## Guanylate binding protein 1 (LOC512486) in Bos taurus [F1MY62]

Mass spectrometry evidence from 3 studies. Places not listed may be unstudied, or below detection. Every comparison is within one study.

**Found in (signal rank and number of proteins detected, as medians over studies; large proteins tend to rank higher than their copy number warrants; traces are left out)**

MDBK cells (Bos taurus with Caprine alphaherpesvirus 1) | rank 390 of 3100 (1 study)
MDBK cells | rank 910 of 3100 (1 study)
testis | rank 1200 of 4400 (1 study)

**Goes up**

estrous cycle day >18 vs day 13-17 (regression), in corpus luteum of German Fleckvieh dairy cows: 2.4× (n=8)